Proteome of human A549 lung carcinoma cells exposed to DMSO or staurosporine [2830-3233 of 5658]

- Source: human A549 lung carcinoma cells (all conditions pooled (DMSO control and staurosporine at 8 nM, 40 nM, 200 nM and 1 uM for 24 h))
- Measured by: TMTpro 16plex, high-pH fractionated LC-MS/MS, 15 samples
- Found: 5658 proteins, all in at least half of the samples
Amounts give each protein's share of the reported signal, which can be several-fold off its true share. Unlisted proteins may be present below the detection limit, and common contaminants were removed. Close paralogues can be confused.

ATP-dependent zinc metalloprotease YME1L1 (YME1L1): 37 ppm; AP-3 complex subunit sigma-1 (AP3S1): 37 ppm; Ribulose-phosphate 3-epimerase (RPE): 37 ppm; Dickkopf-related protein 1 (DKK1): 37 ppm; Outer mitochondrial transmembrane helix translocase (ATAD1): 37 ppm; Conserved oligomeric Golgi complex subunit 8 (COG8): 37 ppm; Iron-responsive element-binding protein 2 (IREB2): 37 ppm; WASH complex subunit 4 (WASHC4): 37 ppm; Surfeit locus protein 6 (SURF6): 37 ppm; SUN domain-containing protein 1 (SUN1): 37 ppm; DNA polymerase epsilon catalytic subunit A (POLE): 37 ppm; E3 ubiquitin-protein ligase MYCBP2 (MYCBP2): 37 ppm; Nuclear cap-binding protein subunit 3 (NCBP3): 37 ppm; Malonyl-CoA-acyl carrier protein transacylase, mitochondrial (MCAT): 37 ppm.
Heat shock 70 kDa protein 13 (HSPA13): 37 ppm; Glucosamine-6-phosphate deaminase 1 (GNPDA1): 37 ppm; 60S ribosomal export protein NMD3 (NMD3): 37 ppm; C-terminal-binding protein 1 (CTBP1): 37 ppm; Importin-11 (IPO11): 37 ppm; Pseudouridine-5'-phosphatase (PUDP): 37 ppm; Echinoderm microtubule-associated protein-like 2 (EML2): 37 ppm; E3 ubiquitin-protein ligase HECTD3 (HECTD3): 37 ppm; Beta-centractin (ACTR1B): 37 ppm; Deubiquitinase OTUD6B (OTUD6B): 37 ppm; Ribose-5-phosphate isomerase (RPIA): 37 ppm; Proteasome subunit beta type-8 (PSMB8): 37 ppm; Exocyst complex component 1 (EXOC1): 36 ppm; Solute carrier family 12 member 7 (SLC12A7): 36 ppm.
Ras-related protein Rab-32 (RAB32): 36 ppm; Zinc finger CCCH domain-containing protein 13 (ZC3H13): 36 ppm; Aladin (AAAS): 36 ppm; L-2-hydroxyglutarate dehydrogenase, mitochondrial (L2HGDH): 36 ppm; Protein FRG1 (FRG1): 36 ppm; Lysosome-associated membrane glycoprotein 1 (LAMP1): 36 ppm; COMM domain-containing protein 3 (COMMD3): 36 ppm; Calcium-binding and coiled-coil domain-containing protein 2 (CALCOCO2): 36 ppm; Acyl-CoA 6-desaturase (FADS2): 36 ppm; Kelch domain-containing protein 4 (KLHDC4): 36 ppm; DNA repair protein XRCC4 (XRCC4): 36 ppm; Membrane cofactor protein (CD46): 36 ppm; DnaJ homolog subfamily C member 1 (DNAJC1): 36 ppm; E3 ubiquitin-protein ligase RNF113A (RNF113A): 36 ppm.
DNA primase small subunit (PRIM1): 36 ppm; MARCKS-related protein (MARCKSL1): 36 ppm; BTB/POZ domain-containing protein KCTD15 (KCTD15): 36 ppm; Cyclin-dependent kinase 5 (CDK5): 36 ppm; Probable RNA-binding protein 19 (RBM19): 36 ppm; U3 small nucleolar RNA-associated protein 6 homolog (UTP6): 36 ppm; Histone H3.3 (H3-3A): 36 ppm; Large ribosomal subunit protein mL48 (MRPL48): 36 ppm; Prolyl 3-hydroxylase OGFOD1 (OGFOD1): 36 ppm; CD2 antigen cytoplasmic tail-binding protein 2 (CD2BP2): 36 ppm; RAB11-binding protein RELCH (RELCH): 36 ppm; Thiol S-methyltransferase TMT1B (TMT1B): 36 ppm; Vesicle transport protein USE1 (USE1): 36 ppm; Coilin (COIL): 36 ppm.
Pre-B-cell leukemia transcription factor-interacting protein 1 (PBXIP1): 36 ppm; Focadhesin (FOCAD): 36 ppm; Zinc finger CCCH domain-containing protein 4 (ZC3H4): 36 ppm; Melanotransferrin (MELTF): 36 ppm; NudC domain-containing protein 3 (NUDCD3): 36 ppm; CD81 antigen (CD81): 36 ppm; Integrator complex assembly factor BRAT1 (BRAT1): 36 ppm; GPI-anchor transamidase component GPAA1 (GPAA1): 36 ppm; Kinesin-like protein KIF3A (KIF3A): 36 ppm; Beta-2-syntrophin (SNTB2): 36 ppm; Hepatoma-derived growth factor-related protein 2 (HDGFL2): 36 ppm; Glutaredoxin-1 (GLRX): 36 ppm; RAB7A-interacting MON1-CCZ1 complex subunit 1 (RIMOC1): 36 ppm; Protein HEXIM1 (HEXIM1): 35 ppm.
Protein HGH1 homolog (HGH1): 35 ppm; 1-acyl-sn-glycerol-3-phosphate acyltransferase epsilon (AGPAT5): 35 ppm; Protein odr-4 homolog (ODR4): 35 ppm; Protein phosphatase 1 regulatory subunit 14B (PPP1R14B): 35 ppm; Hydroxymethylglutaryl-CoA lyase, mitochondrial (HMGCL): 35 ppm; Transmembrane emp24 domain-containing protein 2 (TMED2): 35 ppm; Cystatin-B (CSTB): 35 ppm; Very-long-chain (3R)-3-hydroxyacyl-CoA dehydratase 2 (HACD2): 35 ppm; DNA polymerase epsilon subunit 4 (POLE4): 35 ppm; E3 ubiquitin-protein ligase TRIM56 (TRIM56): 35 ppm; Calcium uptake protein 1, mitochondrial (MICU1): 35 ppm; ATP-binding cassette sub-family B member 10, mitochondrial (ABCB10): 35 ppm; Probable ATP-dependent RNA helicase DDX20 (DDX20): 35 ppm; Myeloid differentiation primary response protein MyD88 (MYD88): 35 ppm.
Calcineurin B homologous protein 3 (TESC): 35 ppm; 3-ketoacyl-CoA thiolase, peroxisomal (ACAA1): 35 ppm; Opioid growth factor receptor (OGFR): 35 ppm; Cysteine-rich protein 2 (CRIP2): 35 ppm; Zinc finger protein ubi-d4 (DPF2): 35 ppm; E3 ubiquitin-protein ligase TRIM21 (TRIM21): 35 ppm; Methylosome subunit pICln (CLNS1A): 35 ppm; Frizzled-8 (FZD8): 35 ppm; Vitamin K-dependent gamma-carboxylase (GGCX): 35 ppm; ER lumen protein-retaining receptor 1 (KDELR1/KDELR2): 35 ppm; RNA 3'-terminal phosphate cyclase (RTCA): 35 ppm; 3-oxoacyl-[acyl-carrier-protein] synthase, mitochondrial (OXSM): 35 ppm; Peptidyl-prolyl cis-trans isomerase NIMA-interacting 4 (PIN4): 35 ppm; RNA polymerase II subunit A C-terminal domain phosphatase (CTDP1): 35 ppm.
Exosome complex component RRP41 (EXOSC4): 35 ppm; Mitochondrial fission factor (MFF): 35 ppm; Negative elongation factor B (NELFB): 35 ppm; Aurora kinase B (AURKB): 35 ppm; Transcription factor JunB (JUNB): 35 ppm; Triple functional domain protein (TRIO): 35 ppm; Mitogen-activated protein kinase kinase kinase 20 (MAP3K20): 34 ppm; Sulfotransferase 2B1 (SULT2B1): 34 ppm; Guanine nucleotide-binding protein G(i) subunit alpha-2 (GNAI2): 34 ppm; DNA polymerase delta subunit 3 (POLD3): 34 ppm; Zinc finger protein OZF (ZNF146): 34 ppm; CCR4-NOT transcription complex subunit 3 (CNOT3): 34 ppm; Protein LSM12 (LSM12): 34 ppm; U6 snRNA-associated Sm-like protein LSm6 (LSM6): 34 ppm.
Protein Shroom3 (SHROOM3): 34 ppm; E3 ubiquitin-protein ligase TRIM47 (TRIM47): 34 ppm; Serum response factor-binding protein 1 (SRFBP1): 34 ppm; Transcriptional repressor p66-beta (GATAD2B): 34 ppm; Fermitin family homolog 1 (FERMT1): 34 ppm; Protein disulfide-isomerase A5 (PDIA5): 34 ppm; Copper transport protein ATOX1 (ATOX1): 34 ppm; KN motif and ankyrin repeat domain-containing protein 2 (KANK2): 34 ppm; Telomerase Cajal body protein 1 (WRAP53): 34 ppm; RalBP1-associated Eps domain-containing protein 1 (REPS1): 34 ppm; Ubiquitin carboxyl-terminal hydrolase 11 (USP11): 34 ppm; Histone H2B type 1-D (H2BC5/H2BC15/H2BC9/…): 34 ppm; Serine/threonine-protein kinase VRK1 (VRK1): 34 ppm; Methylthioribulose-1-phosphate dehydratase (APIP): 34 ppm.
Serine/threonine-protein kinase OSR1 (OXSR1): 34 ppm; ATP synthase F(1) complex subunit delta, mitochondrial (ATP5F1D): 34 ppm; Glucosamine-6-phosphate deaminase 2 (GNPDA2): 34 ppm; Influenza virus NS1A-binding protein (IVNS1ABP): 34 ppm; Vacuolar protein sorting-associated protein 33A (VPS33A): 34 ppm; Translation initiation factor eIF2B subunit beta (EIF2B2): 34 ppm; 6-phosphofructo-2-kinase/fructose-2,6-bisphosphatase 3 (PFKFB3): 34 ppm; BUB3-interacting and GLEBS motif-containing protein ZNF207 (ZNF207): 34 ppm; Chromosome alignment-maintaining phosphoprotein 1 (CHAMP1): 34 ppm; Serine/threonine-protein phosphatase 6 regulatory ankyrin repeat subunit C (ANKRD52): 34 ppm; Ankyrin repeat and MYND domain-containing protein 2 (ANKMY2): 34 ppm; Hepatocyte growth factor receptor (MET): 34 ppm; E3 ubiquitin-protein ligase UHRF2 (UHRF2): 34 ppm; 7SK snRNA methylphosphate capping enzyme (MEPCE): 34 ppm.
Serine/threonine-protein phosphatase 2A 56 kDa regulatory subunit epsilon isoform (PPP2R5E): 34 ppm; Caspase recruitment domain-containing protein 10 (CARD10): 34 ppm; Periodic tryptophan protein 2 homolog (PWP2): 34 ppm; Schlafen family member 5 (SLFN5): 34 ppm; Protein transport protein Sec24A (SEC24A): 34 ppm; Syntaxin-8 (STX8): 34 ppm; Syntaxin-7 (STX7): 33 ppm; Oxysterol-binding protein-related protein 9 (OSBPL9): 33 ppm; Thymidine phosphorylase (TYMP): 33 ppm; Surfeit locus protein 1 (SURF1): 33 ppm; Calmegin (CLGN): 33 ppm; [F-actin]-monooxygenase MICAL2 (MICAL2): 33 ppm; Ubiquitin-conjugating enzyme E2 L3 (UBE2L3/UBE2L5): 33 ppm; Neurofibromin (NF1): 33 ppm.
5'-3' exoribonuclease 1 (XRN1): 33 ppm; U3 small nucleolar RNA-associated protein NOL7 (NOL7): 33 ppm; Mammalian ependymin-related protein 1 (EPDR1): 33 ppm; Zinc transporter ZIP10 (SLC39A10): 33 ppm; Protein NDRG3 (NDRG3): 33 ppm; Zinc finger FYVE domain-containing protein 26 (ZFYVE26): 33 ppm; Mini-chromosome maintenance complex-binding protein (MCMBP): 33 ppm; SUN domain-containing protein 2 (SUN2): 33 ppm; PIH1 domain-containing protein 1 (PIH1D1): 33 ppm; tRNA-splicing endonuclease subunit Sen34 (TSEN34): 33 ppm; Myocardin-related transcription factor B (MRTFB): 33 ppm; Beta-galactosidase (GLB1): 33 ppm; Serine/threonine-protein kinase Nek9 (NEK9): 33 ppm; Transcription factor p65 (RELA): 33 ppm.
Enoyl-[acyl-carrier-protein] reductase, mitochondrial (MECR): 33 ppm; DNA replication complex GINS protein PSF1 (GINS1): 33 ppm; Retinol dehydrogenase 14 (RDH14): 33 ppm; Heat shock 70 kDa protein 12A (HSPA12A): 33 ppm; Unconventional myosin-IXb (MYO9B): 33 ppm; Fibroblast growth factor 2 (FGF2): 33 ppm; Long-chain fatty acid transport protein 2 (SLC27A2): 33 ppm; 3',5'-cyclic-AMP phosphodiesterase 4D (PDE4D): 33 ppm; Eukaryotic initiation factor 4A-II (EIF4A2): 33 ppm; Protein polybromo-1 (PBRM1): 33 ppm; Chromodomain-helicase-DNA-binding protein 1-like (CHD1L): 33 ppm; Cullin-2 (CUL2): 33 ppm; Nibrin (NBN): 32 ppm; CCR4-NOT transcription complex subunit 9 (CNOT9): 32 ppm.
Nucleoporin Nup43 (NUP43): 32 ppm; Large ribosomal subunit protein mL49 (MRPL49): 32 ppm; PSME3-interacting protein (PSME3IP1): 32 ppm; Ribonuclease P protein subunit p20 (POP7): 32 ppm; VIP36-like protein (LMAN2L): 32 ppm; Nucleolar protein 9 (NOP9): 32 ppm; Myc box-dependent-interacting protein 1 (BIN1): 32 ppm; WD repeat-containing protein 44 (WDR44): 32 ppm; Lysosomal protective protein (CTSA): 32 ppm; PRA1 family protein 2 (PRAF2): 32 ppm; Double-stranded RNA-binding protein Staufen homolog 2 (STAU2): 32 ppm; Nucleoplasmin-3 (NPM3): 32 ppm; Receptor for retinol uptake STRA6 (STRA6): 32 ppm; Protein unc-119 homolog B (UNC119B): 32 ppm.
Protein FAM83H (FAM83H): 32 ppm; Vacuolar protein-sorting-associated protein 36 (VPS36): 32 ppm; NAD(P)H oxidoreductase RTN4IP1, mitochondrial (RTN4IP1): 32 ppm; Calcium/calmodulin-dependent protein kinase type II subunit gamma (CAMK2G): 32 ppm; Golgin subfamily A member 7 (GOLGA7): 32 ppm; Metaxin-2 (MTX2): 32 ppm; NADH dehydrogenase [ubiquinone] 1 beta subcomplex subunit 3 (NDUFB3): 32 ppm; Polynucleotide 5'-hydroxyl-kinase NOL9 (NOL9): 32 ppm; High mobility group protein HMGI-C (HMGA2): 32 ppm; Lymphoid-specific helicase (HELLS): 32 ppm; Bridging integrator 3 (BIN3): 32 ppm; Serine/threonine-protein kinase N1 (PKN1): 32 ppm; Mitochondrial import inner membrane translocase subunit Tim21 (TIMM21): 31 ppm; Regulatory-associated protein of mTOR (RPTOR): 31 ppm.
Cytoplasmic tRNA 2-thiolation protein 2 (CTU2): 31 ppm; CTP synthase 2 (CTPS2): 31 ppm; Thioredoxin reductase 2, mitochondrial (TXNRD2): 31 ppm; 5'-3' exonuclease PLD3 (PLD3): 31 ppm; Spliceosome-associated protein CWC27 homolog (CWC27): 31 ppm; TBC1 domain family member 13 (TBC1D13): 31 ppm; CLIP-associating protein 2 (CLASP2): 31 ppm; Serine/threonine-protein kinase TBK1 (TBK1): 31 ppm; Phosphatidylserine synthase 2 (PTDSS2): 31 ppm; Phosphatidylinositol 3,4,5-trisphosphate 5-phosphatase 2 (INPPL1): 31 ppm; Arginine/serine-rich protein PNISR (PNISR): 31 ppm; Cytochrome c oxidase subunit 7A2-like, mitochondrial (COX7A2L): 31 ppm; Syntaxin-17 (STX17): 31 ppm; Dolichyl-diphosphooligosaccharide--protein glycosyltransferase subunit TUSC3 (TUSC3): 31 ppm.
CTTNBP2 N-terminal-like protein (CTTNBP2NL): 31 ppm; Coiled-coil domain-containing protein 12 (CCDC12): 31 ppm; Putative hydrolase DDAH2 (DDAH2): 31 ppm; Selenocysteine lyase (SCLY): 31 ppm; Chromatin modification-related protein MEAF6 (MEAF6): 31 ppm; Protein Spindly (SPDL1): 31 ppm; Cell cycle control protein 50A (TMEM30A): 31 ppm; Endoribonuclease Dicer (DICER1): 31 ppm; Coiled-coil domain-containing protein 50 (CCDC50): 31 ppm; AF4/FMR2 family member 4 (AFF4): 31 ppm; Large ribosomal subunit protein uL4m (MRPL4): 31 ppm; Acyl-CoA-binding domain-containing protein 5 (ACBD5): 31 ppm; Programmed cell death protein 2-like (PDCD2L): 31 ppm; Protein GPR107 (GPR107): 31 ppm.
Metalloreductase STEAP3 (STEAP3): 31 ppm; Glycogen debranching enzyme (AGL): 31 ppm; Pre-mRNA 3'-end-processing factor FIP1 (FIP1L1): 31 ppm; BAG family molecular chaperone regulator 5 (BAG5): 31 ppm; RNA-binding protein 33 (RBM33): 31 ppm; Signal peptidase complex subunit 3 (SPCS3): 31 ppm; MICOS complex subunit MIC26 (APOO): 31 ppm; Centromere/kinetochore protein zw10 homolog (ZW10): 30 ppm; U6 snRNA-associated Sm-like protein LSm2 (LSM2): 30 ppm; Isovaleryl-CoA dehydrogenase, mitochondrial (IVD): 30 ppm; Receptor-interacting serine/threonine-protein kinase 1 (RIPK1): 30 ppm; Homogentisate 1,2-dioxygenase (HGD): 30 ppm; Integrator complex subunit 1 (INTS1): 30 ppm; NADH dehydrogenase [ubiquinone] iron-sulfur protein 4, mitochondrial (NDUFS4): 30 ppm.
SHC SH2 domain-binding protein 1 (SHCBP1): 30 ppm; Conserved oligomeric Golgi complex subunit 6 (COG6): 30 ppm; N-myc-interactor (NMI): 30 ppm; Serine/threonine-protein kinase SMG1 (SMG1): 30 ppm; Protein SAAL1 (SAAL1): 30 ppm; Spartin (SPART): 30 ppm; Gamma-glutamyl hydrolase (GGH): 30 ppm; Ribonuclease P protein subunit p38 (RPP38): 30 ppm; FAST kinase domain-containing protein 5, mitochondrial (FASTKD5): 30 ppm; Dual specificity mitogen-activated protein kinase kinase 3 (MAP2K3): 30 ppm; Sororin (CDCA5): 30 ppm; Paralemmin-1 (PALM): 30 ppm; Phosphopentomutase (PGM2): 30 ppm; E1A-binding protein p400 (EP400): 30 ppm.
Peflin (PEF1): 30 ppm; KH domain-containing RNA-binding protein QKI (QKI): 30 ppm; Adhesion G protein-coupled receptor E5 (ADGRE5): 30 ppm; Armadillo repeat-containing protein 6 (ARMC6): 30 ppm; Gamma-taxilin (TXLNG): 30 ppm; Serine/threonine-protein phosphatase 4 regulatory subunit 1 (PPP4R1): 30 ppm; Peptide deformylase, mitochondrial (PDF): 30 ppm; Periplakin (PPL): 30 ppm; Histone-lysine N-methyltransferase SETD7 (SETD7): 30 ppm; DNA polymerase alpha catalytic subunit (POLA1): 30 ppm; Chitinase domain-containing protein 1 (CHID1): 30 ppm; 5'-AMP-activated protein kinase subunit beta-1 (PRKAB1): 30 ppm; Endothelin-converting enzyme 1 (ECE1): 30 ppm; Elongator complex protein 2 (ELP2): 30 ppm.
Inner centromere protein (INCENP): 30 ppm; Sphingomyelin phosphodiesterase 4 (SMPD4): 30 ppm; Phospholipid-transporting ATPase IG (ATP11C): 30 ppm; Ran-binding protein 3 (RANBP3): 30 ppm; Myosin light chain kinase, smooth muscle (MYLK): 30 ppm; Phosphorylated adapter RNA export protein (PHAX): 30 ppm; MOB kinase activator 1A (MOB1A/MOB1B): 30 ppm; Cytochrome b5 (CYB5A): 30 ppm; Vesicle-trafficking protein SEC22b (SEC22B): 30 ppm; Integrator complex subunit 12 (INTS12): 30 ppm; Ragulator complex protein LAMTOR1 (LAMTOR1): 29 ppm; ATP-dependent RNA helicase DDX3Y (DDX3Y): 29 ppm; Vacuolar protein sorting-associated protein 28 homolog (VPS28): 29 ppm; YTH domain-containing family protein 1 (YTHDF1): 29 ppm.
ADP-ribosylation factor GTPase-activating protein 2 (ARFGAP2): 29 ppm; UDP-N-acetylhexosamine pyrophosphorylase (UAP1): 29 ppm; Calcium-binding protein 39 (CAB39): 29 ppm; Melanophilin (MLPH): 29 ppm; Rho-related GTP-binding protein RhoC (RHOC): 29 ppm; Galectin-related protein (LGALSL): 29 ppm; Transmembrane protein 209 (TMEM209): 29 ppm; Lethal(2) giant larvae protein homolog 1 (LLGL1): 29 ppm; Inhibitor of nuclear factor kappa-B kinase subunit beta (IKBKB): 29 ppm; Patatin-like phospholipase domain-containing protein 6 (PNPLA6): 29 ppm; Glycerol-3-phosphate dehydrogenase 1-like protein (GPD1L): 29 ppm; E3 ubiquitin-protein ligase KCMF1 (KCMF1): 29 ppm; Probable ATP-dependent RNA helicase DDX56 (DDX56): 29 ppm; Prolow-density lipoprotein receptor-related protein 1 (LRP1): 29 ppm.
Anoctamin-6 (ANO6): 29 ppm; DNA-directed RNA polymerase III subunit RPC1 (POLR3A): 29 ppm; Collagen alpha-1(I) chain (COL1A1): 29 ppm; Unconventional myosin-XIX (MYO19): 29 ppm; Merlin (NF2): 29 ppm; Testis-specific Y-encoded-like protein 5 (TSPYL5): 29 ppm; Mediator of RNA polymerase II transcription subunit 14 (MED14): 29 ppm; Zinc finger MYM-type protein 3 (ZMYM3): 29 ppm; RNA-binding protein 34 (RBM34): 29 ppm; Autophagy-related protein 16-1 (ATG16L1): 29 ppm; Ribosomal oxygenase 2 (RIOX2): 29 ppm; Serine/threonine-protein kinase 4 (STK4): 29 ppm; ATPase GET3 (GET3): 29 ppm; LLGL scribble cell polarity complex component 2 (LLGL2): 29 ppm.
Esterase OVCA2 (OVCA2): 29 ppm; GPI-anchor transamidase component PIGS (PIGS): 29 ppm; Protein TANC2 (TANC2): 29 ppm; NADH dehydrogenase [ubiquinone] 1 alpha subcomplex assembly factor 4 (NDUFAF4): 29 ppm; Adenosine 3'-phospho 5'-phosphosulfate transporter 1 (SLC35B2): 29 ppm; Zinc finger protein 512 (ZNF512): 29 ppm; Fibrillin-1 (FBN1): 29 ppm; DENN domain-containing protein 4C (DENND4C): 29 ppm; ADP-ribosylation factor-like protein 2 (ARL2): 29 ppm; Perilipin-2 (PLIN2): 29 ppm; EARP and GARP complex-interacting protein 1 (EIPR1): 28 ppm; Bromodomain-containing protein 4 (BRD4): 28 ppm; 1-phosphatidylinositol 4,5-bisphosphate phosphodiesterase beta-3 (PLCB3): 28 ppm; PHD finger protein 14 (PHF14): 28 ppm.
Chromodomain-helicase-DNA-binding protein 3 (CHD3): 28 ppm; Probable U3 small nucleolar RNA-associated protein 11 (UTP11): 28 ppm; NADH dehydrogenase [ubiquinone] iron-sulfur protein 5 (NDUFS5): 28 ppm; 2-iminobutanoate/2-iminopropanoate deaminase (RIDA): 28 ppm; Chromobox protein homolog 8 (CBX8): 28 ppm; Protein CASC3 (CASC3): 28 ppm; Protein PRRC2A (PRRC2A): 28 ppm; Nucleoside diphosphate kinase, mitochondrial (NME4): 28 ppm; Spliceosome-associated protein CWC15 homolog (CWC15): 28 ppm; TATA-binding protein-associated factor 172 (BTAF1): 28 ppm; Polyglutamine-binding protein 1 (PQBP1): 28 ppm; Exocyst complex component 3 (EXOC3): 28 ppm; SR-related and CTD-associated factor 4 (SCAF4): 28 ppm; Dual specificity protein phosphatase 3 (DUSP3): 28 ppm.
Nucleolar complex protein 4 homolog (NOC4L): 28 ppm; Ribonuclease H2 subunit B (RNASEH2B): 28 ppm; Torsin-3A (TOR3A): 28 ppm; Numb-like protein (NUMBL): 28 ppm; Protein Dr1 (DR1): 28 ppm; Charged multivesicular body protein 7 (CHMP7): 28 ppm; IQ motif and SEC7 domain-containing protein 2 (IQSEC2): 28 ppm; U3 small nucleolar ribonucleoprotein protein IMP3 (IMP3): 28 ppm; Large ribosomal subunit protein mL52 (MRPL52): 28 ppm; N(G),N(G)-dimethylarginine dimethylaminohydrolase 1 (DDAH1): 28 ppm; N-acetyltaurine hydrolase (PTER): 28 ppm; Glycogen synthase kinase-3 beta (GSK3B): 28 ppm; Syntaxin-5 (STX5): 28 ppm; E3 ubiquitin-protein ligase synoviolin (SYVN1): 28 ppm.
Nuclear factor NF-kappa-B p105 subunit (NFKB1): 28 ppm; Disco-interacting protein 2 homolog B (DIP2B): 28 ppm; WASH complex subunit 3 (WASHC3): 28 ppm; Methyl-CpG-binding domain protein 3 (MBD3): 28 ppm; Cartilage-associated protein (CRTAP): 28 ppm; Coiled-coil domain-containing protein 91 (CCDC91): 28 ppm; Golgin subfamily A member 1 (GOLGA1): 28 ppm; NF-X1-type zinc finger protein NFXL1 (NFXL1): 28 ppm; Prefoldin subunit 4 (PFDN4): 27 ppm; Neuroguidin (NGDN): 27 ppm; Exonuclease 3'-5' domain-containing protein 2 (EXD2): 27 ppm; Nucleoredoxin (NXN): 27 ppm; B-cell CLL/lymphoma 7 protein family member B (BCL7B): 27 ppm; Syntaxin-binding protein 4 (STXBP4): 27 ppm.
Collagen alpha-1(III) chain (COL3A1): 27 ppm; Guanine nucleotide-binding protein G(I)/G(S)/G(O) subunit gamma-5 (GNG5): 27 ppm; F-BAR domain only protein 2 (FCHO2): 27 ppm; Beta-enolase (ENO3): 27 ppm; SWI/SNF-related matrix-associated actin-dependent regulator of chromatin subfamily A containing DEAD/H box 1 (SMARCAD1): 27 ppm; Epidermal growth factor receptor substrate 15-like 1 (EPS15L1): 27 ppm; PH-interacting protein (PHIP): 27 ppm; Ubiquitin-conjugating enzyme E2 R2 (UBE2R2): 27 ppm; Negative elongation factor A (NELFA): 27 ppm; Ras-related protein Rab-27B (RAB27B): 27 ppm; Mitogen-activated protein kinase 3 (MAPK3): 27 ppm; Splicing factor Cactin (CACTIN): 27 ppm; Serine/threonine-protein phosphatase PP1-gamma catalytic subunit (PPP1CC): 27 ppm; Guanine nucleotide exchange factor MSS4 (RABIF): 27 ppm.
Diphosphomevalonate decarboxylase (MVD): 27 ppm; Kinesin-like protein KIF15 (KIF15): 27 ppm; Protein arginine methyltransferase NDUFAF7, mitochondrial (NDUFAF7): 27 ppm; Exosome complex component RRP40 (EXOSC3): 27 ppm; Pogo transposable element with ZNF domain (POGZ): 27 ppm; Formin-binding protein 1-like (FNBP1L): 27 ppm; RecQ-mediated genome instability protein 2 (RMI2): 27 ppm; Actin-related protein 10 (ACTR10): 27 ppm; RanBP2-like and GRIP domain-containing protein 3 (RGPD3/RGPD4): 27 ppm; Striatin-4 (STRN4): 27 ppm; Short/branched chain specific acyl-CoA dehydrogenase, mitochondrial (ACADSB): 27 ppm; Dipeptidyl peptidase 1 (CTSC): 27 ppm.